# C1QBP (Complement component 1 Q subcomponent-binding protein, mitochondrial), Macaca mulatta [F7HPK9]

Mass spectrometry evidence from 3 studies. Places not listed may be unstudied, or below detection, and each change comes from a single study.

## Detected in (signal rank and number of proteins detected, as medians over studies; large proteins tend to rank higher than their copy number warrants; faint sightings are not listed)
- adrenal gland — no. 190 of 7100 (1 study)
- dorsolateral prefrontal cortex — no. 98 of 1100 (1 study)
- kidney — no. 380 of 5900 (1 study)
- thymus — no. 520 of 6800 (1 study)
- primary visual cortex — no. 230 of 1200 (1 study)
- stomach — no. 590 of 6600 (1 study)
- heart — no. 500 of 3300 (1 study)
- duodenum — no. 730 of 5900 (1 study)
- supramarginal gyrus — no. 810 of 6200 (1 study)
- entorhinal cortex — no. 410 of 1300 (1 study)
- hypothalamus — no. 910 of 6100 (1 study)
- fallopian tube — no. 960 of 6400 (1 study)
- uterus — no. 860 of 4800 (1 study)
- frontal pole — no. 1000 of 6000 (1 study)
- ovary — no. 900 of 4400 (1 study)
- hippocampus — no. 1000 of 5800 (1 study)
- thyroid gland — no. 1000 of 5000 (1 study)
- spleen — no. 1200 of 6400 (1 study)
- pituitary gland — no. 1200 of 7200 (1 study)
- liver — no. 1000 of 4900 (1 study)
- superior temporal gyrus — no. 1200 of 6000 (1 study)
- pancreas — no. 1100 of 5300 (1 study)
- skeletal muscle — no. 800 of 2000 (1 study)
- carotid artery — no. 1200 of 4500 (1 study)
- skin of back — no. 1500 of 5300 (1 study)
- facial skin — no. 1200 of 3400 (1 study)
- cecum — no. 1700 of 6500 (1 study)
- lung — no. 1700 of 6200 (1 study)
- femoral vein — no. 1200 of 3300 (1 study)
- ileocecum — no. 1700 of 5300 (1 study)
- femoral artery — no. 1500 of 3500 (1 study)
- aortic arch — no. 2300 of 4800 (1 study)

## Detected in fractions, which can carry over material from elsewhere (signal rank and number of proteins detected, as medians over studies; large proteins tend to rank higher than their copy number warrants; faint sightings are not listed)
- prefrontal cortex, heat-stable fraction — no. 240 of 1200 (1 study)